# ARL8A (ADP-ribosylation factor-like protein 8A), Homo sapiens (entries 1 to 236 of 710)

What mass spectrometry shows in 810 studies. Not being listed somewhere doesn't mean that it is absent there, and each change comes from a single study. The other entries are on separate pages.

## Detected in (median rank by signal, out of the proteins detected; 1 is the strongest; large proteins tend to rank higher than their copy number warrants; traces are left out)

- microglia  rank 220 of 7200 (1 study)
- PEO1 cells  rank 260 of 6300 (1 study)
- leukemic stem/progenitor cells  rank 410 of 7800 (1 study)
- sputum  rank 270 of 2600 (1 study)
- iPSC-derived macrophages  rank 390 of 4500 (4 studies, 140 to 850)
- OV231 cells  rank 550 of 7200 (1 study)
- patient-derived glioblastoma cells  rank 420 of 4100 (1 study)
- right ventricle myocardium  rank 350 of 2600 (1 study)
- adrenal gland  rank 550 of 6300 (3 studies, 340 to 1700)
- hepatocyte-like cells  rank 410 of 3300 (1 study)
- NBL-S cells  rank 450 of 3900 (1 study)
- skin-derived mast cells  rank 460 of 4100 (1 study)
- iPSC-derived astrocytes  rank 600 of 6800 (3 studies, 580 to 660)
- gingival fibroblasts (Homo sapiens with Human alphaherpesvirus 1)  rank 540 of 5200 (1 study)
- hippocampal graft (Homo sapiens with Mus musculus)  rank 660 of 7600 (1 study)
- trophectoderm-like cells  rank 710 of 8600 (1 study)
- mobilized peripheral blood CD34+ cells  rank 720 of 8300 (1 study)
- organotypic epidermis  rank 670 of 6700 (1 study)
- iPSC-derived midbrain dopaminergic neurons  rank 700 of 6800 (2 studies, 640 to 760)
- retinal pigment epithelium  rank 740 of 7100 (1 study)
- NCI-H929 cells  rank 870 of 8500 (1 study)
- neutrophils  rank 550 of 3200 (3 studies, 260 to 600)
- CD4+ CAR-T cells  rank 710 of 5100 (1 study)
- brown adipocytes  rank 550 of 3100 (1 study)
- parietal cortex  rank 610 of 3700 (1 study)
- proximal tubular epithelial cells  rank 800 of 6400 (1 study)
- blood neutrophils  rank 630 of 3800 (7 studies, 230 to 2000)
- left ventricle myocardium  rank 560 of 2700 (2 studies, 270 to 850)
- NLF cells  rank 640 of 3600 (1 study)
- substantia nigra  rank 620 of 3200 (4 studies, 510 to 770)
- temporal lobe  rank 690 of 3800 (1 study)
- occipital cortex  rank 700 of 3800 (1 study)
- COR-L24 cells  rank 1100 of 8500 (1 study)
- liver metastasis  rank 980 of 7000 (1 study)
- VCaP cells  rank 930 of 6300 (2 studies, 810 to 1000)
- differentiated neural progenitor cells  rank 920 of 5900 (1 study)
- femoral artery  rank 730 of 3600 (1 study)
- kidney organoids  rank 800 of 4200 (1 study)
- monocyte-derived dendritic cells  rank 570 of 2100 (1 study)
- PSN1 cells  rank 1200 of 8900 (1 study)
- BEAS-2B cells  rank 900 of 5200 (2 studies, 500 to 1300)
- platelets  rank 720 of 3300 (4 studies, 490 to 910)
- iPSC-derived microglia  rank 710 of 3100 (3 studies, 450 to 1200)
- monocyte-derived macrophages  rank 850 of 4300 (9 studies, middle half 610 to 1400)
- iPSC-derived cardiomyocytes  rank 1000 of 6200 (5 studies, 290 to 3900)
- mural thrombus  rank 540 of 1700 (1 study)
- OCI-AML3 cells  rank 850 of 4100 (1 study)
- AGS cells  rank 960 of 5300 (3 studies, 960 to 1200)
- glioblastoma  rank 1100 of 6800 (4 studies, 580 to 4500)
- articular chondrocytes  rank 1100 of 7200 (1 study)
- iPSC-derived retinal pigment epithelium  rank 1200 of 7600 (1 study)
- peripheral blood leukocytes  rank 870 of 4100 (1 study)
- PeTa cells  rank 830 of 3700 (1 study)
- olfactory bulb  rank 720 of 2700 (1 study)
- H4 cells  rank 1000 of 5100 (1 study)
- lung adenocarcinoma cells  rank 1200 of 7100 (2 studies, 820 to 1500)
- dermal fibroblasts  rank 1000 of 5400 (6 studies, 480 to 2900)
- iPSC-derived dopaminergic neurons  rank 1300 of 8800 (1 study)
- TT cells  rank 1300 of 8100 (1 study)
- thoracic aorta  rank 1200 of 6800 (1 study)
- patient-derived tumoroids  rank 1200 of 6600 (1 study)
- right atrial appendage  rank 900 of 3900 (1 study)
- lung tumor  rank 1200 of 6600 (3 studies, 500 to 2400)
- sperm  rank 1000 of 5000 (5 studies, 360 to 2000)
- bile duct  rank 1000 of 4600 (1 study)
- BT-20 cells  rank 1300 of 8100 (1 study)
- AML cells  rank 1100 of 5700 (3 studies, 790 to 3600)
- hepatic stellate cells  rank 1200 of 6400 (1 study)
- MV4-11 cells  rank 1200 of 6900 (2 studies, 1200 to 1300)
- MCF10A cells  rank 1300 of 7200 (5 studies, 960 to 3200)
- OV81.2 cells  rank 1300 of 7200 (1 study)
- neurons  rank 1200 of 5800 (1 study)
- peripheral blood AML blasts  rank 1200 of 5500 (1 study)
- tumor pericytes  rank 1200 of 5600 (1 study)
- WaGa cells (Homo sapiens with Merkel cell polyomavirus)  rank 1000 of 4200 (1 study)
- glioblastoma tumor  rank 880 of 3100 (1 study)
- SH-SY5Y cells  rank 1400 of 7300 (14 studies, middle half 630 to 1800)
- pancreatic islets  rank 1200 of 5200 (2 studies, 1100 to 1200)
- kidney tubulointerstitium  rank 1300 of 6800 (1 study)
- tonsil  rank 960 of 3600 (2 studies, 680 to 1200)
- CD4+ T cells  rank 1400 of 7700 (2 studies, 740 to 2100)
- HCCLM3 cells  rank 1200 of 5800 (1 study)
- adipose tissue mast cells  rank 880 of 3000 (1 study)
- iris  rank 860 of 2800 (1 study)
- MKL-1 cells (Homo sapiens with Merkel cell polyomavirus)  rank 1000 of 3900 (1 study)
- heart  rank 990 of 3600 (2 studies, 920 to 1100)
- lymphoma cell lines  rank 1600 of 9100 (1 study)
- Ewing sarcoma cells  rank 1400 of 7300 (1 study)
- frontal cortex  rank 1000 of 3700 (5 studies, 900 to 1500)
- placenta  rank 850 of 2500 (1 study)
- infrarenal aorta  rank 820 of 2300 (1 study)
- peripheral blood mononuclear cells  rank 1300 of 6100 (4 studies, 510 to 1700)
- visceral adipose tissue  rank 810 of 2300 (1 study)
- IMR-90 cells  rank 1500 of 7500 (1 study)
- mature monocyte-derived dendritic cells (Homo sapiens with human herpesvirus 2)  rank 1100 of 3800 (1 study)
- interventricular septum  rank 1300 of 5400 (1 study)
- BJ fibroblasts  rank 860 of 2500 (1 study)
- internal thoracic artery endothelial cells  rank 950 of 3000 (1 study)
- anterior lens capsule  rank 1300 of 5500 (1 study)
- double-positive cells  rank 1300 of 5800 (1 study)
- cortical organoids  rank 1300 of 5400 (2 studies, 130 to 2500)
- temporal cortex  rank 1200 of 4800 (2 studies, 680 to 1800)
- IMR-32 cells  rank 1000 of 3200 (1 study)
- paraganglioma  rank 1100 of 3500 (1 study)
- Huh1 cells  rank 1400 of 5900 (2 studies)
- monocyte-derived mature dendritic cells  rank 1100 of 3900 (1 study)
- skeletal muscle myotubes  rank 1100 of 3600 (1 study)
- prostate cancer cells  rank 1800 of 9600 (1 study)
- primary hepatocytes  rank 1300 of 4900 (3 studies, 970 to 2100)
- semen  rank 780 of 1800 (1 study)
- MCF7 cells  rank 1500 of 6200 (18 studies, middle half 1100 to 2000)
- macrophages  rank 1100 of 3600 (2 studies, 320 to 1900)
- skin organoid epidermis  rank 1600 of 7100 (1 study)
- hepatocyte spheroids  rank 1100 of 3400 (2 studies, 530 to 1600)
- T cells  rank 1200 of 3900 (6 studies, 740 to 2200)
- mature monocyte-derived dendritic cells  rank 1200 of 3800 (1 study)
- brain  rank 1300 of 4700 (5 studies, 510 to 1900)
- cerebral organoids  rank 1500 of 6100 (7 studies, 630 to 3500)
- liver endothelial cells  rank 1800 of 8400 (1 study)
- subcutaneous adipose tissue  rank 1200 of 3900 (2 studies, 860 to 1600)
- cardiac endothelial cells  rank 1800 of 8400 (1 study)
- iPSC-derived neurons  rank 1600 of 6800 (6 studies, 460 to 4600)
- BT-549 cells  rank 1500 of 5900 (2 studies, 310 to 2700)
- blood outgrowth endothelial cells  rank 1800 of 8300 (1 study)
- exocrine pancreas  rank 1600 of 6700 (1 study)
- monocyte-derived mature dendritic cells (Homo sapiens with Human alphaherpesvirus 2)  rank 1200 of 3900 (1 study)
- gastric cancer cell lines  rank 1700 of 7500 (1 study)
- pancreas  rank 1600 of 6200 (3 studies, 1100 to 3500)
- skin mast cells  rank 1100 of 2900 (1 study)
- SW620 cells  rank 1600 of 6500 (3 studies, 430 to 1700)
- ovary  rank 1200 of 3600 (2 studies, 940 to 1400)
- white matter  rank 1100 of 3100 (4 studies, 840 to 2300)
- diffuse intrinsic pontine glioma cells  rank 1000 of 2600 (1 study)
- Panc-1 cells  rank 1600 of 6200 (6 studies, 730 to 4800)
- Merkel cell carcinoma xenograft tumor (Homo sapiens with Mus musculus)  rank 2100 of 11000 (1 study)
- induced hepatocytes  rank 1500 of 5900 (1 study)
- Burkitt lymphoma tumor  rank 1400 of 4900 (1 study)
- BE(2)-C cells  rank 1500 of 5400 (2 studies, 1200 to 1800)
- neural progenitor cells  rank 1700 of 7300 (3 studies, 1400 to 4500)
- cortical plate  rank 1000 of 2600 (1 study)
- NB1 cells  rank 1900 of 8300 (2 studies, 590 to 3100)
- hepatic progenitor cells  rank 1200 of 3400 (1 study)
- liver sinusoidal endothelial cells  rank 1700 of 6800 (1 study)
- glomerulus  rank 870 of 1800 (2 studies, 720 to 1000)
- memory T cells  rank 1500 of 5500 (1 study)
- LGG275 astrocytoma cells  rank 1500 of 5300 (1 study)
- brain microvascular endothelial cells  rank 1700 of 6500 (2 studies, 1400 to 2000)
- OVCAR-3 cells  rank 1900 of 8700 (2 studies, 1400 to 2400)
- Flp-In T-REx 293 cells  rank 1900 of 8300 (1 study)
- telencephalic organoids  rank 1600 of 5900 (1 study)
- valve interstitial cells  rank 1800 of 7600 (1 study)
- induced neurons  rank 1600 of 5900 (5 studies, 570 to 3100)
- A549 cells (Homo sapiens with Influenza A virus)  rank 1900 of 8600 (3 studies, 1300 to 2500)
- monocyte-derived mature dendritic cells (Homo sapiens with Human alphaherpesvirus 1)  rank 1300 of 3900 (1 study)
- liver  rank 1500 of 4800 (16 studies, middle half 1000 to 2400)
- LS1034 cells  rank 1900 of 7900 (1 study)
- colorectal tumor  rank 2100 of 10000 (1 study)
- U251 cells  rank 1600 of 5400 (3 studies, 1200 to 3100)
- skeletal muscle  rank 1200 of 3100 (6 studies, 580 to 2500)
- HUVEC  rank 1800 of 7500 (4 studies, 1600 to 3500)
- amygdala  rank 890 of 1700 (1 study)
- aortic endothelial cells  rank 1700 of 6100 (2 studies, 1400 to 1900)
- NT2-D1 cells  rank 1500 of 4800 (1 study)
- lung endothelial cells  rank 2000 of 8500 (1 study)
- HFFF2 cells (Homo sapiens with Human betaherpesvirus 5)  rank 1800 of 6800 (1 study)
- dental pulp stem cells  rank 1400 of 4400 (1 study)
- endometrium  rank 1400 of 4000 (1 study)
- jejunal enteroids  rank 1800 of 6700 (1 study)
- blood platelets  rank 960 of 1900 (3 studies, 650 to 1000)
- 22Rv1 cells  rank 1700 of 6000 (4 studies, 1200 to 4100)
- pancreatic tumor  rank 1900 of 7600 (3 studies, 1800 to 4300)
- prostate  rank 1500 of 4700 (2 studies, 880 to 2100)
- hepatocytes  rank 1500 of 4300 (6 studies, 600 to 1700)
- naive T cells  rank 1600 of 5400 (1 study)
- SK-N-BE(2) cells  rank 1700 of 5600 (1 study)
- iPSC-derived cortical neurons  rank 1600 of 5500 (2 studies, 1200 to 2100)
- AML blasts  rank 1700 of 5800 (2 studies, 1100 to 2400)
- monocytes (Homo sapiens with Zika virus)  rank 1200 of 2800 (1 study)
- brain endothelial cells  rank 2100 of 8500 (1 study)
- THP-1 cells  rank 1500 of 4200 (6 studies, 1100 to 3500)
- kidney endothelial cells  rank 2100 of 8500 (1 study)
- limbal epithelial stem cells  rank 1500 of 4100 (1 study)
- granulosa cells  rank 1300 of 3100 (2 studies, 1200 to 1400)
- THP-1 macrophages  rank 1500 of 4100 (6 studies, 760 to 2700)
- SaOS-2 cells  rank 1700 of 5400 (2 studies, 1200 to 2200)
- LNCaP cells  rank 1900 of 6400 (2 studies, 1200 to 2500)
- peripheral blood leukemia cells  rank 1700 of 5600 (3 studies, 1300 to 2100)
- SW48 cells  rank 1300 of 3400 (1 study)
- cerebellar cortex  rank 890 of 1500 (1 study)
- RKO cells  rank 1900 of 6500 (6 studies, 1200 to 4900)
- SK-N-BE(2)-C cells  rank 1600 of 4700 (1 study)
- MDA-MB-231 cells  rank 1900 of 6300 (12 studies, middle half 1600 to 3400)
- differentiated neurons  rank 1300 of 3200 (1 study)
- appendix  rank 1100 of 2000 (1 study)
- prefrontal cortex  rank 2200 of 8500 (1 study)
- HEK293 Flp-In cells  rank 2200 of 8400 (1 study)
- PNT1A cells  rank 1700 of 5300 (1 study)
- KGN cells  rank 1500 of 4100 (1 study)
- endothelial colony forming cells  rank 2200 of 8300 (1 study)
- KM12C cells  rank 2000 of 6800 (1 study)
- SK-N-BE(2) cells (Homo sapiens with Human alphaherpesvirus 3)  rank 1800 of 5600 (1 study)
- BT-474 cells  rank 2100 of 7300 (2 studies, 1600 to 2600)
- synovial membrane  rank 2000 of 7000 (1 study)
- differentiated SH-SY5Y cells  rank 880 of 1300 (1 study)
- ACH-3P cells  rank 1200 of 2600 (1 study)
- hCMEC/D3 cells  rank 1800 of 5500 (2 studies, 1400 to 2200)
- HepG2 cells  rank 2000 of 6700 (7 studies, 1300 to 5100)
- medulloblastoma tumor  rank 2200 of 8300 (1 study)
- HaCaT cells  rank 1900 of 6200 (4 studies, 620 to 5100)
- SGBS preadipocytes  rank 1300 of 2600 (1 study)
- U2OS cells  rank 2000 of 6400 (7 studies, 1000 to 4800)
- Ishikawa cells  rank 1600 of 3900 (1 study)
- craniopharyngioma  rank 1800 of 5300 (1 study)
- breast  rank 1900 of 5900 (3 studies, 1400 to 3500)
- monocytes  rank 1300 of 2800 (3 studies, 840 to 1900)
- HepaRG cells  rank 1200 of 2200 (1 study)
- HT-29 cells  rank 2200 of 7500 (5 studies, 1900 to 3600)
- A549 cells  rank 2200 of 7400 (16 studies, middle half 1800 to 4000)
- colon  rank 1700 of 4300 (3 studies, 1400 to 3400)
- cerebellum  rank 1500 of 3500 (4 studies, 550 to 2400)
- HFFF2 cells  rank 2100 of 6700 (1 study)
- distal colon  rank 1000 of 1600 (1 study)
- lung  rank 1400 of 3000 (6 studies, 990 to 4100)
- podocytes  rank 1400 of 2900 (1 study)
- hTERT RPE-1 cells  rank 2200 of 7100 (3 studies, 1300 to 4800)
- RPTEC/TERT1 cells  rank 1600 of 4000 (1 study)
- NUGC-4 cells  rank 1200 of 2300 (1 study)
- LOUCY cells  rank 1600 of 3600 (1 study)
- astrocytes  rank 1600 of 4000 (2 studies, 1400 to 1900)
- teratoma  rank 1500 of 3400 (1 study)
- coronary artery endothelial cells  rank 1400 of 3100 (1 study)
- medulla oblongata  rank 1400 of 2900 (1 study)
- colon mucosa  rank 1800 of 4900 (1 study)
- pheochromocytoma cells  rank 1600 of 3600 (1 study)
- sensorimotor cortex  rank 1500 of 3200 (1 study)
- Purkinje cells  rank 1500 of 3400 (1 study)